== Proteome of wild-type adult mouse sperm [1-220 of 2651] ==

Sperm were collected from adult wild-type mice and lysed whole for label-free proteomics. These animals served as controls in a study of mice lacking 1700030J22Rik, a poorly characterized gene expressed in testis. Mature sperm are transcriptionally silent cells packed with flagellar, mitochondrial and acrosomal machinery, and they pick up proteins from epididymal fluid as they mature.

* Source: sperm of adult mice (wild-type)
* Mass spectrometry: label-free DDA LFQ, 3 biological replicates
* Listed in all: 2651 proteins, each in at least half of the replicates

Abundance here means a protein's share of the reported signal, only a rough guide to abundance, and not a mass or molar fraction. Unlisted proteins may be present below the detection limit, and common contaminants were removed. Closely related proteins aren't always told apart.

* Ldhc — 2.5%
* Oxct2a/Oxct2b — 2%
* Pgk2 — 1.7%
* Pebp1 — 1.6%
* Ldhal6b — 1.4%
* Pgam2 — 1.2%
* Acrbp — 1.2%
* Slc25a31 — 1.2%
* Defb22 — 1.1%
* Slc2a3 — 1.1%
* Suclg1 — 1%
* Sord — 0.91%
* Sucla2 — 0.88%
* Bsg — 0.81%
* Csl — 0.75%
* Hk1 — 0.72%
* Gpi — 0.68%
* Zpbp — 0.68%
* Ment — 0.68%
* Mtco2 — 0.67%
* Nmes1 — 0.63%
* Spaca1 — 0.63%
* Cs — 0.6%
* Cox5a — 0.59%
* Cyct — 0.59%
* Zp3r — 0.58%
* Acrv1 — 0.57%
* Pdha2 — 0.56%
* Aldoa — 0.54%
* Spaca3 — 0.54%
* Ak1 — 0.53%
* Acr — 0.53%
* Crat — 0.51%
* Spink2 — 0.5%
* Tpp2 — 0.46%
* Mdh2 — 0.45%
* Actb — 0.44%
* Ywhaz — 0.44%
* Atp5f1a — 0.44%
* Cox6b2 — 0.43%
* Crisp1 — 0.43%
* Spaca4 — 0.4%
* Ddt — 0.4%
* Slc25a3 — 0.4%
* Sod1 — 0.39%
* Atp5f1b — 0.39%
* Slc16a7 — 0.39%
* Aco2 — 0.38%
* Mpc2 — 0.38%
* Hspe1 — 0.36%
* Hspd1 — 0.36%
* Izumo1 — 0.35%
* Cox6c — 0.34%
* Sod2 — 0.33%
* Acot9 — 0.33%
* Atp5if1 — 0.33%
* Cuzd1 — 0.32%
* Cox7a2 — 0.32%
* Calr — 0.32%
* Tex101 — 0.32%
* Lcn5 — 0.31%
* Got2 — 0.31%
* Sccpdh — 0.31%
* Uqcrc1 — 0.3%
* Sdhb — 0.3%
* Gstm2 — 0.3%
* Cox5b — 0.3%
* Aldoart2 — 0.3%
* Man2b2 — 0.29%
* Uqcrc2 — 0.29%
* Pdhb — 0.29%
* Prdx5 — 0.29%
* Ca4 — 0.28%
* Scamp2 — 0.27%
* Cox4i1 — 0.27%
* Rab2a — 0.26%
* Wfdc15b — 0.25%
* Cdc42bpb/Arhgap25 — 0.25%
* Dld — 0.25%
* Acat1 — 0.25%
* Hspa5 — 0.25%
* Atp1a4 — 0.25%
* Fbp1 — 0.24%
* Il4i1 — 0.24%
* Park7 — 0.23%
* Atp2b4 — 0.23%
* Sdha — 0.23%
* Cct2 — 0.22%
* Spink8 — 0.22%
* Sypl1 — 0.22%
* Lyzl6 — 0.22%
* Lypd4 — 0.22%
* Uqcrfs1 — 0.21%
* H2bc4/H2bc18/H2bc9/… — 0.21%
* Atp5f1d — 0.21%
* Npc2 — 0.21%
* Tkfc — 0.21%
* Ppp1cb — 0.2%
* Dnpep — 0.2%
* Cycs — 0.2%
* Pdia3 — 0.2%
* Akr1b7 — 0.19%
* Atp1b3 — 0.19%
* Spesp1 — 0.19%
* Grpel1 — 0.19%
* Ak2 — 0.19%
* Nipsnap3a — 0.18%
* Apoo — 0.18%
* Cox7c — 0.18%
* Atp5pb — 0.18%
* Lyzl1 — 0.18%
* Nup155 — 0.18%
* Nme1 — 0.17%
* Lap3 — 0.17%
* Aldh1a1 — 0.17%
* Prkaca — 0.17%
* Slc25a5 — 0.17%
* Spint5 — 0.17%
* Izumo4 — 0.17%
* Pebp4 — 0.17%
* Atp5po — 0.17%
* Dpep3 — 0.17%
* Hspa9 — 0.17%
* H1-4 — 0.16%
* Hspa2 — 0.16%
* Cyc1 — 0.16%
* Lyzl4 — 0.16%
* Serpina16 — 0.16%
* Me1 — 0.16%
* Fhl4 — 0.16%
* Ptgds — 0.16%
* Spaca9 — 0.16%
* Eef1g — 0.16%
* Ppp1cc — 0.16%
* Spaca5 — 0.15%
* Prss46 — 0.15%
* Cct6a — 0.15%
* Acsl1 — 0.15%
* Insl6 — 0.15%
* Syngr4 — 0.15%
* Atp5f1c — 0.15%
* Prps1 — 0.15%
* Gadd45gip1 — 0.15%
* Ube2d3/Ube2d2 — 0.15%
* Eno1 — 0.15%
* Pfkp — 0.15%
* Cisd1 — 0.14%
* Isoc2a — 0.14%
* Zpbp2 — 0.14%
* Uqcrh — 0.14%
* Prkar2a — 0.14%
* Lrrc37 — 0.14%
* Atp5mk — 0.14%
* Psma2 — 0.14%
* Mpi — 0.13%
* Uqcrq — 0.13%
* Idh3a — 0.13%
* Mtatp8 — 0.13%
* Arsa — 0.13%
* Psma1 — 0.13%
* Ogdh — 0.13%
* Hadhb — 0.13%
* Dlat — 0.13%
* Atp5f1e — 0.13%
* Cct8 — 0.13%
* Defb2 — 0.12%
* Gapdh — 0.12%
* Fahd2a — 0.12%
* Hadha — 0.12%
* Lypd11 — 0.12%
* Krt19 — 0.12%
* Uqcrb — 0.12%
* Dhrs4 — 0.12%
* Glipr1l1 — 0.12%
* Calm3/Calm2/Calm1 — 0.12%
* Hsp90b1 — 0.12%
* Cct7 — 0.12%
* Eqtn — 0.12%
* Cpt2 — 0.12%
* Aldh6a1 — 0.12%
* Psmb6 — 0.12%
* Akr1b1 — 0.11%
* Prss39 — 0.11%
* Impa1 — 0.11%
* Cct3 — 0.11%
* Cct5 — 0.11%
* Aldh2 — 0.11%
* Ace — 0.11%
* Eef1a1 — 0.11%
* Cct4 — 0.11%
* Psmb7 — 0.11%
* Hspa1l — 0.11%
* Uggt1 — 0.11%
* Q8BPC6 (Probable isocitrate dehydrogenase [NAD] gamma 2, mitochondrial) — 0.11%
* Garin3 — 0.1%
* Gpt2 — 0.1%
* Krt8 — 0.1%
* Maip1 — 0.1%
* Ppib — 0.1%
* Pdia6 — 0.1%
* Mtarc2 — 0.1%
* Defb11 — 0.1%
* Psma5 — 0.1%
* Tppp2 — 0.1%
* Trpm2 — 0.098%
* Tcp1 — 0.097%
* Lypd10 — 0.097%
* Atp5pd — 0.096%
* Apoa2 — 0.096%
* Uqcr10 — 0.095%
* Uchl3/Uchl4 — 0.095%
* Atp5mj — 0.094%
* Adam6a — 0.094%
* Thnsl1 — 0.093%
* Gatd3 — 0.093%
* Hibadh — 0.093%
* P4hb — 0.093%
* Krt18 — 0.092%
* Gm4787 — 0.092%
* Psma6 — 0.091%

Glycolytic enzymes, including the sperm-specific lactate dehydrogenase C and phosphoglycerate kinase 2 and the muscle-type phosphoglycerate mutase, are among the most abundant proteins, consistent with glycolysis powering the flagellum. Acrosomal proteins (acrosin, acrosin-binding protein, SP-10, the Spaca family, Zpbp) and testis-specific mitochondrial proteins such as testis-specific cytochrome c and Pdha2 also rank high. Crisp1 and beta-defensin 22 are secreted by the epididymis and coat sperm during transit rather than being made by the germ cells. Values are each protein's share of the total protein signal in the sample, not absolute amounts.